# Ca3 (Carbonic anhydrase 3), Mus musculus

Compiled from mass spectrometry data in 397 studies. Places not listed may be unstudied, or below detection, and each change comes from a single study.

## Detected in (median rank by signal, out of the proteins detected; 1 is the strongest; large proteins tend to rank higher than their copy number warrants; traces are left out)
- nucleus pulposus — #2 of 4300 (1 study)
- gonadal adipose tissue — #3 of 6400 (1 study)
- subcutaneous white adipose tissue — #3 of 6100 (3 studies, 2 to 4)
- epididymal white adipose tissue — #3 of 4800 (5 studies, 2 to 240)
- visceral adipose tissue — #4 of 6300 (2 studies, 2 to 5)
- subcutaneous adipose tissue — #4 of 6200 (2 studies, 2 to 7)
- adipose tissue — #7 of 6500 (1 study)
- gonadal white adipocytes — #9 of 7600 (1 study)
- gonadal white adipose tissue — #4 of 1000 (1 study)
- flexor digitorum brevis muscle — #9 of 1700 (1 study)
- cochlea — #8 of 1300 (1 study)
- liver — #19 of 4300 (99 studies, middle half 8 to 50)
- brown adipose tissue — #21 of 4300 (11 studies, middle half 10 to 42)
- hepatocytes — #23 of 3900 (5 studies, 5 to 360)
- triceps brachii muscle — #21 of 2000 (1 study)
- gastrocnemius muscle — #23 of 2300 (8 studies, middle half 21 to 25)
- back skin — #30 of 3600 (1 study)
- soleus muscle — #28 of 2700 (9 studies, middle half 13 to 47)
- tibialis anterior muscle — #26 of 1900 (4 studies, 15 to 110)
- skeletal muscle — #34 of 3000 (18 studies, middle half 22 to 41)
- rectus femoris muscle — #32 of 2700 (1 study)
- peripheral nerve — #34 of 2900 (1 study)
- muscle — #48 of 3500 (3 studies, 26 to 56)
- quadriceps muscle — #46 of 3100 (3 studies, 44 to 52)
- primary hepatocytes — #59 of 4900 (2 studies, 43 to 75)
- mammary xenograft tumor (Homo sapiens with Mus musculus) — #90 of 8100 (1 study)
- sciatic nerve — #70 of 4500 (5 studies, 60 to 480)
- kidney (Mus musculus with Mouse kidney parvovirus) — #52 of 2100 (1 study)
- muscle-tendon junction — #67 of 3400 (1 study)
- skin — #62 of 2600 (4 studies, 27 to 270)
- neuroblastoma tumor — #140 of 8200 (2 studies, 120 to 170)
- cecum — #100 of 4200 (1 study)
- diaphragm — #140 of 6100 (1 study)
- thymus — #180 of 7900 (2 studies, 43 to 320)
- blood plasma (Mus musculus with Candida albicans) — #47 of 450 (1 study)
- tendon — #120 of 3000 (2 studies, 58 to 190)
- thoracic aorta — #150 of 4400 (2 studies, 100 to 200)
- cornea — #78 of 1000 (2 studies, 60 to 96)
- forepaw — #150 of 3500 (1 study)
- aorta — #140 of 2800 (6 studies, 24 to 890)
- synovial fluid — #120 of 2000 (1 study)
- intestinal juice — #53 of 360 (1 study)
- cornea (Mus musculus with Homo sapiens) — #91 of 830 (1 study)
- efferent mesenteric lymph — #62 of 350 (1 study)
- cerebrospinal fluid — #140 of 1800 (5 studies, 92 to 1100)
- pelvis — #280 of 6100 (1 study)
- aortic arch — #150 of 1700 (3 studies, 99 to 460)
- peritoneal fluid — #50 of 160 (1 study)
- ear dermis — #180 of 2000 (1 study)
- carotid artery — #74 of 300 (1 study)
- 3T3-L1 adipocytes — #210 of 2200 (1 study)
- colon (Mus musculus with Citrobacter rodentium) — #320 of 4700 (1 study)
- right atrium — #380 of 5500 (2 studies, 370 to 390)
- skeletal muscle fibers — #200 of 1500 (3 studies, 110 to 200)
- afferent mesenteric lymph — #95 of 330 (1 study)
- muscle stem cells — #450 of 5900 (2 studies, 370 to 520)
- blood plasma — #180 of 800 (8 studies, middle half 56 to 240)
- lung — #490 of 5400 (16 studies, middle half 270 to 930)
- seminal vesicle — #160 of 560 (1 study)
- pancreas — #560 of 7000 (3 studies, 220 to 850)
- back skin dermis — #300 of 1900 (1 study)
- large intestine — #610 of 7300 (1 study)
- submandibular gland — #450 of 3900 (1 study)
- spleen — #670 of 8200 (4 studies, 390 to 1200)
- bronchoalveolar lavage fluid — #280 of 1400 (2 studies, 90 to 470)
- stomach — #650 of 7400 (2 studies, 500 to 800)
- urine — #280 of 1300 (2 studies, 260 to 300)
- small intestine — #640 of 6000 (2 studies, 380 to 900)
- orthotopic ovarian tumor — #260 of 930 (1 study)
- bone marrow — #450 of 2600 (3 studies, 240 to 760)
- bloodstream-form parasites (Trypanosoma brucei brucei with Mus musculus) — #640 of 5300 (1 study)
- C2C12 cells — #740 of 7200 (1 study)
- prostate — #510 of 3100 (2 studies, 95 to 920)
- ovary — #770 of 6900 (2 studies, 340 to 1200)
- sublingual gland — #600 of 3900 (1 study)
- intestine — #650 of 4500 (3 studies, 380 to 1400)
- kidney — #670 of 4600 (23 studies, middle half 440 to 1300)
- kidney tubules — #830 of 6100 (2 studies, 790 to 870)
- dorsal root ganglion — #970 of 7900 (3 studies, 630 to 980)
- colon — #680 of 3400 (11 studies, middle half 350 to 1000)
- femur — #740 of 3700 (2 studies, 75 to 1400)
- ileum (Mus musculus with Schistosoma mansoni) — #420 of 1100 (1 study)
- ileum — #520 of 1600 (3 studies, 490 to 3800)
- forearm bone — #1100 of 6400 (1 study)
- left atrium — #1000 of 5300 (2 studies, 390 to 1600)
- skeletal muscle endothelial cells — #420 of 810 (1 study)
- heart — #1000 of 4600 (14 studies, middle half 540 to 2000)
- spinal cord — #880 of 3300 (5 studies, 290 to 1900)
- sperm — #1100 of 4600 (2 studies, 640 to 1500)
- cardiac outflow tract — #1300 of 6200 (1 study)
- liver sinusoidal endothelial cells — #1400 of 6500 (1 study)
- astrocytes — #1400 of 6100 (1 study)
- kidney cortex — #800 of 1700 (1 study)
- blood serum — #620 of 950 (2 studies, 550 to 690)
- calvaria — #1400 of 4600 (1 study)
- lung tumor — #1400 of 4400 (1 study)
- glomerulus — #1700 of 6100 (3 studies, 900 to 2700)
- primary myoblasts — #1700 of 5000 (2 studies, 700 to 2600)
- C2C12 myotubes — #1500 of 3800 (3 studies, 1400 to 3100)
- jejunum — #2200 of 7600 (2 studies, 800 to 3600)
- retina — #1800 of 4500 (7 studies, 750 to 2700)
- neural stem cells — #1500 of 3100 (3 studies, 550 to 1900)
- tail tendon — #1300 of 2300 (1 study)
- bone marrow inflammatory monocytes — #2200 of 6700 (1 study)
- superior mesenteric artery — #1400 of 2400 (1 study)
- anterior presomitic mesoderm — #2500 of 7500 (1 study)
- left ventricle — #2100 of 5100 (2 studies, 2000 to 2200)
- gastric epithelial cells — #2000 of 4400 (1 study)
- right ventricle — #2200 of 4900 (3 studies, 1700 to 2700)
- heart left ventricle — #2300 of 5100 (2 studies, 1300 to 3300)
- forebrain — #2900 of 7600 (1 study)
- gastruloids — #2200 of 4400 (1 study)
- testis — #2800 of 5900 (7 studies, 1100 to 5800)
- somites — #3200 of 7500 (1 study)
- posterior presomitic mesoderm — #3100 of 7400 (1 study)
- heart infarct border zone — #2000 of 2900 (1 study)
- neural retina — #2900 of 6200 (2 studies, 1700 to 4200)
- blood myeloid cells — #3100 of 6000 (1 study)
- brain — #3500 of 7500 (7 studies, 910 to 5800)
- liver-recruited macrophages — #2700 of 4600 (1 study)
- proximal colon — #3200 of 5900 (1 study)
- kidney glomerulus — #4000 of 8800 (1 study)
- cerebral cortex — #3200 of 5400 (2 studies, 2100 to 4300)
- cerebellum — #3200 of 5100 (2 studies, 2200 to 4300)
- distal colon — #3800 of 6000 (1 study)
- glomeruli — #5000 of 9700 (1 study)
- hippocampus — #4200 of 6800 (1 study)
- embryonic fibroblasts — #4900 of 8800 (1 study)
- brain endothelial cells — #4500 of 7200 (1 study)
- cortical neurons — #4600 of 6900 (1 study)

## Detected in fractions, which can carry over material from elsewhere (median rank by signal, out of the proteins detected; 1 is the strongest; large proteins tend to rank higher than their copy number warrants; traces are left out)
- gonadal white adipocytes, culture medium — #2 of 6900 (1 study)
- hepatocytes, culture medium — #2 of 1400 (1 study)
- liver, post-nuclear supernatant — #5 of 3800 (1 study)
- liver, cytoplasm — #9 of 6600 (1 study)
- primary hepatocytes, culture medium — #17 of 2900 (1 study)
- liver, membranes — #24 of 3500 (1 study)
- liver, nuclear extract — #33 of 6500 (1 study)
- skeletal muscle, cytosol — #20 of 1500 (1 study)
- gastrocnemius muscle, soluble fraction — #46 of 4300 (1 study)
- skeletal muscle, soluble fraction — #39 of 3100 (1 study)
- triceps brachii muscle, soluble fraction — #22 of 720 (1 study)
- adipocytes, extracellular vesicles — #78 of 1800 (1 study)
- primary hepatocytes, insoluble fraction — #110 of 2200 (1 study)
- liver, extracellular vesicles — #86 of 1400 (1 study)
- skeletal muscle, myofibrillar fraction — #86 of 1100 (1 study)
- liver, mitochondria — #130 of 2300 (4 studies, 37 to 570)
- triceps brachii muscle, myofibrillar fraction — #67 of 460 (1 study)
- blood serum, VLDL — #120 of 960 (1 study)
- liver, nucleus — #290 of 2800 (1 study)
- skeletal muscle, insoluble fraction — #240 of 1800 (1 study)
- kidney, nuclear extract — #530 of 7200 (1 study)
- blood serum, HDL — #160 of 610 (1 study)
- lung, nuclear extract — #550 of 7400 (1 study)
- sciatic nerve, myelin — #210 of 1000 (1 study)
- brown adipose tissue, mitochondria — #250 of 1200 (5 studies, 210 to 630)
- primary myoblasts, cytoplasm — #460 of 3800 (1 study)
- skeletal muscle, integral membranes — #260 of 1100 (1 study)
- tail tendon, soluble fraction — #490 of 2600 (1 study)
- tail tendon, high salt/SDS extract — #340 of 1100 (1 study)
- C2C12 cells, cytoplasm — #860 of 6900 (1 study)
- lung, soluble fraction — #460 of 1900 (1 study)
- heart, membranes — #760 of 4900 (1 study)
- urinary bladder, integral membranes — #540 of 1800 (1 study)

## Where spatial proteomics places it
- cytoplasm — liver

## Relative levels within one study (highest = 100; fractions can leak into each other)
- liver 100, skeletal muscle 96, heart 25, lung 24, down to cerebellum 17
- liver 100, kidney 11, brain 10
- liver 100, kidney 8, brain 7
- skeletal muscle 100, gonadal adipose tissue 87, subcutaneous white adipose tissue 79, liver 7, down to brain 1
- sciatic nerve 100, paw skin 86, dorsal root ganglion 8, dorsal spinal cord 3

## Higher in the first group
- angiotensin II infusion vs saline [aorta segments of adult male Apoe-/- mice]: 1.7-fold (n=48)
- angiotensin II infusion vs saline [aorta segments of adult male Ldlr-/- mice]: 2.3-fold (n=48)
- high-fat diet vs chow diet, both without exercise [blood plasma of male C57BL/6J mice]: 1.9-fold (n=11)
- 12 days after Trypanosoma brucei brucei infection vs before infection, in control Black mice [blood plasma of C57BL/6 (Black) mice]: 5.4-fold (n=3)
- 12 days after Trypanosoma brucei brucei infection vs before infection, in haptoglobin-knockout mice [blood plasma of haptoglobin-knockout mice]: 4.9-fold (n=3)
- Psme3 siRNA vs control luciferase siRNA [mouse C2C12 myoblast cells]: 1.9-fold (n=2)
- Igf2 GGCT motif deletion vs wild type [C2C12 mouse myoblast cell lysates]: 24-fold
- T-cadherin siRNA vs control siRNA [C2C12 mouse myotubes]: 1.9-fold (n=4)
- 48 h of epiblast-like cell induction vs untreated [mouse embryonic stem cells (E14TG2a) differentiated towards epiblast-like cells]: quantified only in 48 h (n=4)
- 72 h of epiblast-like cell induction vs untreated [mouse embryonic stem cells (E14TG2a) differentiated towards epiblast-like cells]: quantified only in 72 h (n=4)
- serum/LIF steady state vs 2iL ground state [mouse E14Tg2a embryonic stem cells]: quantified only in SL steady state (n=3)
- muscle-specific Taz knockout vs wild type, both on high-fat diet with fish oil [gastrocnemius muscle of adult male mice]: 1.6-fold (n=4)
- 72 h vs 0 h [mouse embryonic stem cell-derived gastruloids]: 2.7-fold (n=3)
- 96 h vs 0 h [mouse embryonic stem cell-derived gastruloids]: 4.6-fold (n=3)
- 120 h vs 0 h [mouse embryonic stem cell-derived gastruloids]: 5.2-fold (n=3)
- 48 h vs 0 h [mouse embryonic stem cell-derived gastruloids]: 1.6-fold (n=3)
- 4 weeks vs 1 week of age [kidney of C57BL/6J mice]: 8.1-fold (n=10)
- NPLC0393 vs no NPLC0393, both with CCl4 [liver of male C57BL/6 mice]: 2.3-fold (n=3)
- hepatocyte GR knockout vs GFP control, unfed at zeitgeber time 12 [liver of adult Nr3c1 fl/fl mice]: 2.3-fold (n=6)
- hepatocyte GR knockout vs GFP control, fed at zeitgeber time 18 [liver of adult Nr3c1 fl/fl mice]: 1.9-fold (n=6)
- 4 weeks vs 1 week of age [liver of C57BL/6J mice]: 12-fold (n=10)
- p62 S351A knock-in vs p62 wild type, both with hepatocyte Atg7 knockout [cytoplasmic fraction of livers from 3-month-old C57BL/6 mice]: 5.3-fold
- p62 T352A knock-in vs p62 wild type, both with hepatocyte Atg7 knockout [cytoplasmic fraction of livers from 3-month-old C57BL/6 mice]: 5.4-fold
- 14-week-old vs 4-week-old females [sciatic nerve of C57BL/6J mice]: 2.9-fold (n=3)
- homozygous R349P desmin knock-in vs wild type, type I fibers [laser-microdissected type I fibers of soleus and tibialis anterior muscle from mice]: 1.6-fold (n=3)
- 4 weeks vs 1 week of age [spleen of C57BL/6J mice]: 2.9-fold (n=10)
- NHWD870 (4 mg/kg, 3 weeks) vs untreated [testis of six-week-old male C57 mice]: 1.9-fold (n=3)

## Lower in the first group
- Lactobacillus reuteri lysate vs untreated, day 8 of differentiation [3T3-L1 adipocytes differentiated in culture]: 6.4-fold (n=4)
- obese vs lean mice, ultracentrifugation-isolated AdEVs [adipocyte-derived extracellular vesicles from epididymal white adipose tissue of male C57BL/6J mice, isolated by ultracentrifugation]: 3.4-fold (n=4)
- obese vs lean mice, SEC-isolated AdEVs [adipocyte-derived extracellular vesicles from epididymal white adipose tissue of male C57BL/6J mice, isolated by size-exclusion chromatography]: 3.7-fold (n=4)
- high-fat diet vs regular chow diet, 3 months [aorta of Ldlr-deficient mice]: 1.9-fold (n=4)
- high-fat diet vs regular chow diet, 6 months [aorta of Ldlr-deficient mice]: 2.1-fold (n=4)
- endurance exercise vs no exercise, both on a high-fat diet [blood plasma of male C57BL/6J mice]: 2.2-fold (n=11)
- high-intensity interval training vs no exercise, both on a high-fat diet [blood plasma of male C57BL/6J mice]: 2.6-fold (n=8)
- cold (6 °C) for 3 days vs thermoneutrality (30 °C) [crude mitochondrial fraction from brown adipose tissue of adult mice]: 2-fold (n=3)
- cold (6 °C) for 7 days vs thermoneutrality (30 °C) [crude mitochondrial fraction from brown adipose tissue of adult mice]: 3.4-fold (n=3)
- germline Ucp1 knockout vs wild type [brown adipose tissue of adult mice]: 1.8-fold (n=8)
- 12 weeks high-fat diet vs chow diet, in wild type [brown adipose tissue of mice]: 1.4-fold (n=4)
- neonatal vs normal-hearing adult [cochleae of male BALB/c mice vs cochleae of adult male BALB/c mice]: 8.4-fold (n=3)
- 8 weeks high-fat diet vs 8 weeks regular chow [epididymal visceral white adipose tissue of mice]: 17-fold (n=5)
- 4 weeks high-fat diet then 4 weeks chow vs 8 weeks regular chow [epididymal visceral white adipose tissue of mice]: 11-fold (n=5)
- COX10 knockout vs wild type [gastrocnemius muscle of adult male mice]: 1.9-fold (n=3)
- medium from Atg7 knockout adipocytes vs medium from wild type adipocytes, both on high-fat diet [medium conditioned for 24 h by gonadal white adipose tissue adipocytes from high-fat-diet-fed mice]: 3.7-fold (n=4)
- cardiac-specific Cox10 knockout vs wild type [heart of young mice]: 4.4-fold (n=5)
- Alpk3 W1538X mutant (control AAV9) vs wild type [hearts of adult C57BL/6J mice]: 3.3-fold (n=5)
- wild-type Citrobacter rodentium infection vs uninfected [intestinal epithelial cells isolated from the colon of mice]: 4.1-fold (n=2)
- DEN-induced tumor vs saline-treated liver [mitochondria isolated from liver of adult C3H/HeJ mice]: 4.4-fold (n=8)
- DEN-induced tumor vs nontumor tissue of DEN-treated mice [mitochondria isolated from liver of adult C3H/HeJ mice]: 2.3-fold (n=9)
- Apc/Smad4 intestinal cancer cachexia vs wild-type littermates, females [liver of C57BL/6N-background mice]: 3.7-fold (n=2)
- Apc/Smad4 intestinal cancer cachexia vs wild-type littermates, males [liver of C57BL/6N-background mice]: 6.1-fold (n=2)
- SEKI melanoma xenograft cachexia vs tumour-free controls, females [liver of BALB/c nude mice]: 4.8-fold (n=2)
- SEKI melanoma xenograft cachexia vs tumour-free controls, males [liver of BALB/c nude mice]: 5.8-fold (n=2)
- CCl4 vs olive oil control [liver of male C57BL/6 mice]: 2.6-fold (n=3)
- HPRT1 DsiRNA lipid nanoparticles vs no lipid nanoparticles, wild type [liver of mice]: 1.7-fold (n=3)
- HPRT1 DsiRNA lipid nanoparticles vs no lipid nanoparticles, LDLR knockout [liver of mice]: 2.1-fold (n=3)
- hepatocyte Tsc1 knockout vs wild type [livers of adult female mice after 24 h fasting]: 1.4-fold (n=4)
- hepatocyte Tsc1 knockout with RagA GTP vs wild type [livers of adult female mice after 24 h fasting]: 3.5-fold (n=4)
- advanced NASH (fibrotic) vs normal [liver of mice]: 1.9-fold (n=8)
- Suox knockout vs wild type [liver of mice]: 5.1-fold (n=5)
- high-fat diet vs regular chow diet, 6 months [liver of Ldlr-deficient mice]: 1.7-fold (n=6)
- liver-specific Lonp1 knockout vs wild type [liver of mice]: 4.7-fold (n=3)
- cold (5 °C) vs thermoneutral (30 °C), 3 weeks [liver of male C57BL/6J mice]: 2.6-fold (n=8)
- hepatocyte-specific Atg7 knockout vs control [cytoplasmic fraction of livers from 3-month-old C57BL/6 mice]: 9-fold
- hepatocyte Atg7 knockout with p62 S351A vs control [cytoplasmic fraction of livers from 3-month-old C57BL/6 mice]: 2-fold
- C26 tumour-bearing cachexia vs PBS control, both vehicle-treated [liver of adult male CD2F1 mice]: 3-fold (n=4)
- long-acting glucagon analogue vs vehicle, chow diet [liver of mice]: 3.6-fold (n=4)
- LPS vs saline control [lung of adult male C57BL/6 mice]: 2.2-fold (n=3)
- 24 h 2D culture of primary hepatocytes vs whole liver [primary hepatocytes isolated from liver of adult male C57BL/6NTac mice and 2D-cultured vs liver of adult male C57BL/6NTac mice]: 2.1-fold (n=8)
- high-fat diet vs control diet [visceral white adipose tissue of adult male C57BL/6 mice]: 1.8-fold (n=6)

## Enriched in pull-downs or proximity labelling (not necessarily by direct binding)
- FZD4-BioID pull-down vs GFP-BioID pull-down [streptavidin pull-downs of V5-FZD4-BioID from mouse bEnd.3 brain endothelial cells vs streptavidin pull-downs of GFP-BioID from mouse bEnd.3 brain endothelial cells]: quantified only in FZD4 bait (n=2)
- BMAL1 pull-down vs IgG, nucleoplasmic fraction at ZT8 [pull-downs from nucleoplasmic fractions of livers of wild-type mice vs pull-downs from pooled nucleoplasmic and nucleolar fractions of livers of wild-type mice]: 2.4-fold (n=4)
- anti-CerS2 immunoprecipitation from wild-type vs CerS2-null liver [anti-CerS2 immunoprecipitates from liver of mice]: 3.4-fold (n=9)
- B2 SINE 5' fragment RNA pull-down vs biotin-only pull-down [sciatic nerve axoplasm of mice, pulled down with biotinylated RNA]: 3.3-fold (n=3)
- B2 SINE 3' fragment RNA pull-down vs biotin-only pull-down [sciatic nerve axoplasm of mice, pulled down with biotinylated RNA]: 2.3-fold (n=3)

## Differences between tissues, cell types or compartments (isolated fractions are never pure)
- dorsal spinal cord vs dorsal root ganglia [Mus musculus]: 2.7-fold lower (n=6)
- BFP-positive vs reporter-negative cells [FACS-sorted cells from mouse embryonic stem cell-derived gastruloids]: 4.7-fold lower (n=3)
- GFP-positive vs reporter-negative cells [FACS-sorted cells from mouse embryonic stem cell-derived gastruloids]: 1.5-fold lower (n=3)
- RFP-positive vs reporter-negative cells [FACS-sorted cells from mouse embryonic stem cell-derived gastruloids]: 2.8-fold lower (n=3)
- heart vs skeletal muscle [Mus musculus]: 4.1-fold lower (n=4)
- kidney vs liver [Mus musculus ribosomes]: quantified only in Liver (n=4)
- kidney vs liver, ZT4 [Mus musculus nuclear extract]: 11-fold lower (n=3)
- kidney vs liver, ZT7 [Mus musculus nuclear extract]: 13-fold lower (n=3)
- kidney vs liver, ZT10 [Mus musculus nuclear extract]: 9.3-fold lower (n=3)
- left atrium vs left ventricle [heart tissue of mice]: 18-fold higher (n=3)
- lobule layer 8 vs lobule layer 1 [hepatocytes sorted by CD73 and E-cadherin from mouse liver]: 2.1-fold lower (n=5)
- liver vs kidney [Mus musculus]: 4.1-fold higher (n=4)
- liver vs brain [Mus musculus]: 11-fold higher (n=2)
- liver vs brain [Mus musculus]: 14-fold higher (n=2)
- lung vs liver, ZT7 [Mus musculus nuclear extract]: 4.8-fold lower (n=3)
- lung vs liver, ZT10 [Mus musculus nuclear extract]: 33-fold lower (n=3)
- type IIx vs type IIb fibers [myosin-heavy-chain-immunolabeled, laser-microdissected skeletal muscle fibers from soleus and tibialis anterior of wild-type mice]: 3.5-fold lower (n=13)
- tendon vs central muscle [soleus muscle of mice, dissected into parts]: 1.8-fold lower (n=4)

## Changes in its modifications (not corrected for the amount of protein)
- S100 phosphorylation (P16015): long-acting glucagon analogue vs vehicle, chow diet [liver of mice]: 2.8-fold lower (n=4)
- S29 phosphorylation (P16015): long-acting glucagon analogue vs vehicle, wild type on high-fat diet [liver of mice]: 2.5-fold lower (n=4)
- S50 phosphorylation (P16015): long-acting glucagon analogue vs vehicle, chow diet [liver of mice]: 3.6-fold lower (n=4)
- S9 phosphorylation (P16015): long-acting glucagon analogue vs vehicle, chow diet [liver of mice]: 3.2-fold lower (n=4)